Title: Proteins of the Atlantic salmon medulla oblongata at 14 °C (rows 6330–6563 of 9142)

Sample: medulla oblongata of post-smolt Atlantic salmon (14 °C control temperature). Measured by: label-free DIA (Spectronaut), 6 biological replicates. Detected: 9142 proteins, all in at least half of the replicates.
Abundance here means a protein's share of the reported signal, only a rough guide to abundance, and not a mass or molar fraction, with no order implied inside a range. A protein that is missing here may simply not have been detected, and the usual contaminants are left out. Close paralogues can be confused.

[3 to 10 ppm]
* acaca – acetyl-CoA carboxylase
* asphd1 – Aspartate beta-hydroxylase domain-containing protein 1
* bsdc1 – BSD domain-containing protein 1 isoform X1
* cc001 – CC001 protein isoform X1
* CC115 – Coiled-coil domain-containing protein 115
* ccdc127 – Coiled-coil domain-containing protein 127
* ccdc88a – Girdin
* CJ088 – C10orf88 homolog
* cog1 – Conserved oligomeric Golgi complex subunit 1
* cttnbp2 – Cortactin-binding protein 2
* DBLOH – Direct IAP-binding protein with low pI
* DJB12 – DnaJ homolog subfamily B member 12
* DNAL1 – Dynein light chain 1, axonemal
* exog – Nuclease EXOG, mitochondrial
* f262 – 6-phosphofructo-2-kinase/fructose-2, 6-biphosphatase 2 isoform X1
* fam129a – Protein Niban
* fig4 – Polyphosphoinositide phosphatase
* FYN – Tyrosine-protein kinase
* gfm2 – Ribosome-releasing factor 2, mitochondrial
* gjc2 – Gap junction protein
* heatr5a – HEAT repeat-containing protein 5A isoform X1
* IAH1 – Isoamyl acetate-hydrolyzing esterase 1 homolog
* ikbkap – Elongator complex protein 1
* impad1 – Inositol monophosphatase 3
* K0415 – AP-5 complex subunit zeta-1
* kiaa1033 – WASH complex subunit 7 isoform X1
* LOC100380669 – Myosin-9 isoform X1
* LOC106560226 – Disabled homolog 1-like isoform X1
* LOC106560322 – Gelsolin-like
* LOC106560490 – Dedicator of cytokinesis protein 7-like
* LOC106560577 – Occludin
* LOC106560732 – Membrane-associated guanylate kinase, WW and PDZ domain-containing protein 2-like isoform X1
* LOC106560748 – Unconventional myosin-IXa-like isoform X1
* LOC106561110 – Heat shock factor-binding protein 1-like
* LOC106561161 – Nucleoporin NUP42
* LOC106561308 – CD44 antigen
* LOC106561388 – Tyrosine-protein kinase SgK223-like
* LOC106561914 – Kinesin-like protein KIFC3 isoform X1
* LOC106561990 – Cadherin-8-like isoform X1
* LOC106562384 – adenylate cyclase
* LOC106562987 – ABC transporter G family member 20-like isoform X1
* LOC106563145 – NMDA receptor synaptonuclear signaling and neuronal migration factor-like
* LOC106563469 – FERM domain-containing protein FRMD8P1
* LOC106563526 – Transmembrane protein 178B-like
* LOC106563605 – Matrin-3-like
* LOC106563698 – Complement C2
* LOC106564896 – E3 ubiquitin/ISG15 ligase TRIM25-like isoform X1
* LOC106565901 – Rho guanine nucleotide exchange factor 10-like protein isoform X1
* LOC106566343 – Host cell factor 1-like isoform X1
* LOC106566627 – Arf-GAP with SH3 domain, ANK repeat and PH domain-containing protein 2-like isoform X1
* LOC106567384 – N-acetylaspartylglutamate synthase
* LOC106567509 – SH3 and PX domain-containing protein 2B-like isoform X1
* LOC106567625 – non-specific serine/threonine protein kinase
* LOC106567671 – E3 ubiquitin-protein ligase CBL
* LOC106568437 – E3 ubiquitin-protein ligase UHRF
* LOC106568497 – Probable E3 ubiquitin-protein ligase HERC1
* LOC106568684 – Disks large homolog 1-like isoform X1
* LOC106569216 – Exocyst complex component 3-like
* LOC106569543 – Potassium/sodium hyperpolarization-activated cyclic nucleotide-gated channel 2-like
* LOC106569716 – cathepsin X
* LOC106569798 – Netrin-G2-like
* LOC106570241 – Transmembrane protein 222-like isoform X1
* LOC106570821 – Tight junction protein ZO-2-like
* LOC106571015 – Sorting nexin-17
* LOC106571345 – Midasin-like
* LOC106571410 – RalBP1-associated Eps domain-containing protein 1-like isoform X1
* LOC106571457 – CD2-associated protein-like isoform X1
* LOC106571593 – Serine/threonine protein phosphatase 2A regulatory subunit
* LOC106571978 – Serine/threonine-protein kinase Sgk2-like
* LOC106572358 – Regulation of nuclear pre-mRNA domain-containing protein 1B-like
* LOC106573618 – Serine/threonine-protein phosphatase 6 regulatory subunit 3-like isoform X1
* LOC106573672 – VPS9 domain-containing protein 1-like isoform X1
* LOC106573760 – Aminopeptidase
* LOC106574264 – protein-tyrosine-phosphatase
* LOC106574302 – Trafficking protein particle complex subunit 10-like isoform X1
* LOC106574531 – Unconventional myosin-X-like
* LOC106574742 – Ubiquitin-protein ligase E3A
* LOC106575549 – Uncharacterized protein LOC106575549 isoform X1
* LOC106576123 – Pleckstrin homology domain-containing family A member 5-like isoform X1
* LOC106576370 – Inhibitor of nuclear factor kappa-B kinase-interacting protein-like isoform X1
* LOC106577074 – Regulating synaptic membrane exocytosis protein 1-like
* LOC106578073 – Heat shock 70 kDa protein 12B-like
* LOC106578491 – Calponin
* LOC106578582 – LYR motif-containing protein 4B
* LOC106578703 – Tyrosine-protein kinase
* LOC106578846 – ABC-type glutathione-S-conjugate transporter
* LOC106579118 – Plexin domain-containing protein 1-like isoform X1
* LOC106579239 – SH3 and multiple ankyrin repeat domains protein 1-like isoform X1
* LOC106579286 – Inhibitor of nuclear factor kappa-B kinase subunit alpha
* LOC106579324 – Vesicle-fusing ATPase
* LOC106579998 – Negative elongation factor B-like
* LOC106580550 – Testosterone 17-beta-dehydrogenase 3-like
* LOC106580607 – E3 ubiquitin-protein ligase TRIM11-like
* LOC106580817 – non-specific serine/threonine protein kinase
* LOC106580880 – B-cell CLL/lymphoma 7 protein family member B-B-like isoform X1
* LOC106580976 – Serine/threonine-protein kinase DCLK1-like isoform X1
* LOC106581761 – Neurabin-1-like isoform X1
* LOC106581829 – Pre-mRNA-processing factor 40 homolog A-like isoform X1
* LOC106582013 – SPRY domain-containing protein 7
* LOC106582320 – Gamma-aminobutyric acid type B receptor subunit 1-like isoform X1
* LOC106582386 – N-myc-interactor-like
* LOC106582818 – Protein argonaute-1 isoform X1
* LOC106582908 – Death-inducer obliterator 1-like isoform X1
* LOC106583263 – Threonylcarbamoyl-AMP synthase
* LOC106583364 – Transketolase-like
* LOC106584335 – GCS light chain
* LOC106585016 – Leucyl-cystinyl aminopeptidase-like
* LOC106585103 – hexokinase
* LOC106585250 – Oxysterol-binding protein 2-like
* LOC106585435 – peptidylprolyl isomerase
* LOC106585793 – Protein FAM172A-like
* LOC106586417 – Protein disulfide-isomerase A5-like
* LOC106586497 – Myosin-9-like
* LOC106586624 – Immunoglobulin superfamily member 3-like
* LOC106586912 – Integrin alpha-V-like
* LOC106586971 – Bromodomain-containing protein 3-like isoform X1
* LOC106587368 – EVI5-like protein isoform X1
* LOC106587509 – sn-1-specific diacylglycerol lipase
* LOC106587569 – Glucose-6-phosphate isomerase
* LOC106587948 – Tumor protein p53-inducible protein 11
* LOC106588592 – Cleavage and polyadenylation specificity factor subunit 1-like
* LOC106588642 – Transcription initiation factor TFIID subunit 5-like
* LOC106588893 – Tubulointerstitial nephritis antigen-like
* LOC106589414 – Inactive ubiquitin carboxyl-terminal hydrolase 54-like isoform X1
* LOC106590126 – GTPase IMAP family member 4-like
* LOC106590164 – Arf-GAP with SH3 domain, ANK repeat and PH domain-containing protein 1-like isoform X1
* LOC106590347 – Rho GTPase-activating protein 28-like isoform X1
* LOC106590364 – Serine/threonine-protein kinase RIO3
* LOC106590542 – Contactin-associated protein-like 2
* LOC106590630 – F-box/SPRY domain-containing protein 1
* LOC106590901 – Protein phosphatase 1F-like
* LOC106591268 – Sulfhydryl oxidase
* LOC106592035 – TNF receptor-associated factor 6-like
* LOC106592236 – RNA-binding protein 12B-A-like
* LOC106593396 – Neuroblastoma-amplified sequence-like
* LOC106593443 – fructose-bisphosphatase
* LOC106593628 – Fibronectin-like
* LOC106594182 – Protocadherin beta-16-like
* LOC106594414 – Calcium-binding mitochondrial carrier protein SCaMC-1-B-like
* LOC106595300 – Sorting nexin-4-like isoform X1
* LOC106595666 – Huntingtin-like
* LOC106595682 – Rho guanine nucleotide exchange factor 7-like
* LOC106598109 – Ferritin
* LOC106598656 – Coagulation factor XIII B chain-like isoform X1
* LOC106599033 – Serine/threonine protein phosphatase 2A regulatory subunit
* LOC106599757 – Adhesion G protein-coupled receptor L2-like isoform X1
* LOC106599889 – 5-beta-cholestane-3-alpha,7-alpha-diol 12-alpha-hydroxylase-like
* LOC106600278 – Apoptotic chromatin condensation inducer in the nucleus-like
* LOC106600799 – MAGUK p55 subfamily member 3-like isoform X1
* LOC106600942 – Alpha-actinin-1-like isoform X3
* LOC106600985 – Voltage-dependent L-type calcium channel subunit beta-1
* LOC106601187 – Protein NLRC3-like
* LOC106602690 – Plasma protease C1 inhibitor-like
* LOC106602908 – Stromal cell-derived factor 2-like
* LOC106602987 – Neurexin-2-like isoform X1
* LOC106603001 – RNA transcription, translation and transport factor protein
* LOC106603687 – Heparin cofactor 2-like
* LOC106603827 – NACHT, LRR and PYD domains-containing protein 3-like
* LOC106603924 – Glutamate receptor 1-like isoform X1
* LOC106603934 – Calcium/calmodulin-dependent protein kinase kinase 1-like isoform X1
* LOC106603968 – La-related protein 1-like isoform X1
* LOC106604379 – Retinoic acid receptor responder protein 3-like
* LOC106604622 – Protocadherin Fat 4-like
* LOC106604931 – Rho guanine nucleotide exchange factor 37-like isoform X1
* LOC106605548 – Oxidation resistance protein 1-like
* LOC106606079 – Protein 4.1-like
* LOC106606088 – Trichohyalin-like isoform X1
* LOC106606482 – cAMP-dependent protein kinase type I-beta regulatory subunit-like
* LOC106607175 – Protein LSM12 homolog A
* LOC106607321 – SRC kinase signaling inhibitor 1-like isoform X1
* LOC106608142 – Anaphase-promoting complex subunit 1-like isoform X1
* LOC106608368 – Neuroblastoma-amplified sequence-like
* LOC106608684 – Transcription factor p65 homolog
* LOC106609297 – Coiled-coil domain-containing protein 136-like isoform X1
* LOC106609564 – UHRF1-binding protein 1-like isoform X1
* LOC106609628 – Protein piccolo-like
* LOC106609750 – TOM1-like protein 2 isoform X1
* LOC106609974 – Programmed cell death protein 4
* LOC106610690 – Sorting nexin-14-like isoform X1
* LOC106610788 – Protein SCAF8-like isoform X1
* LOC106610810 – Polyadenylate-binding protein
* LOC106610815 – Serine/arginine repetitive matrix protein 1-like isoform X2
* LOC106611138 – Protein phosphatase 1 regulatory subunit 21
* LOC106611655 – Catenin delta-1-like
* LOC106611718 – Sodium/hydrogen exchanger
* LOC106611741 – Disks large homolog 3-like isoform X1
* LOC106612443 – ATP-dependent RNA helicase SUPV3L1, mitochondrial
* LOC106613514 – RNA-binding protein 25-like
* LOC106613590 – diphthine methyl ester synthase
* LOC106613722 – Tight junction protein ZO-3-like isoform X1
* LOC106613910 – Probable voltage-dependent R-type calcium channel subunit alpha-1E isoform X1
* lyrm7 – Complex III assembly factor LYRM7
* MCA3 – Eukaryotic translation elongation factor 1 epsilon-1
* mgea5 – Protein O-GlcNAcase
* MTND – Acireductone dioxygenase
* nelfa – Negative elongation factor A
* nemf – Nuclear export mediator factor NEMF isoform X1
* NPL – N-acetylneuraminate lyase
* pdia5 – Protein disulfide-isomerase A5 isoform X1
* pdzd11 – PDZ domain-containing protein 11 isoform X1
* PHS2 – 4a-hydroxytetrahydrobiopterin dehydratase
* ppp4r4 – Serine/threonine-protein phosphatase 4 regulatory subunit 4 isoform X1
* prrc2c – Protein PRRC2C isoform X1
* prss16 – Thymus-specific serine protease isoform X1
* PSL1 – Signal peptide peptidase-like 2B
* PTPS – 6-pyruvoyl tetrahydrobiopterin synthase
* PYR5 – Uridine 5'-monophosphate synthase
* RAD21 – Double-strand-break repair protein rad21 homolog
* ranbp9 – Ran-binding protein 9 isoform X1
* RBBP4 – Histone-binding protein RBBP4
* RBM4 – RNA-binding protein 4
* RENR – Renin receptor
* RFC4 – Replication factor C subunit 4
* RPAB2 – DNA-directed RNA polymerases I, II, and III subunit RPABC2
* rpb4 – DNA-directed RNA polymerase subunit
* RPN1 – Dolichyl-diphosphooligosaccharide--protein glycosyltransferase subunit 1
* RT28 – 28S ribosomal protein S28, mitochondrial
* saps3 – SAPS domain family, member 3 isoform X1
* sf3a1 – Splicing factor 3A subunit 1 isoform X3
* SFXN2 – Sidoreflexin
* smarcd1 – SWI/SNF-related matrix-associated actin-dependent regulator of chromatin subfamily D member 1
* snap29 – Synaptosomal-associated protein 29
* spag7 – Sperm-associated antigen 7 homolog
* SQSTM – Sequestosome-1
* SRP09 – Signal recognition particle 9 kDa protein
* STA5B – Signal transducer and activator of transcription
* TBK1 – Serine/threonine-protein kinase TBK1
* TIG3 – Retinoic acid receptor responder protein 3
* trip11 – Thyroid receptor-interacting protein 11
* tsc22d1 – TSC22 domain family protein 1 isoform X1
* tubgcp3 – Gamma-tubulin complex component
* VP37A – Vacuolar protein sorting-associated protein 37A
* wdr45 – WD repeat domain phosphoinositide-interacting protein 4
* ypel5 – Protein yippee-like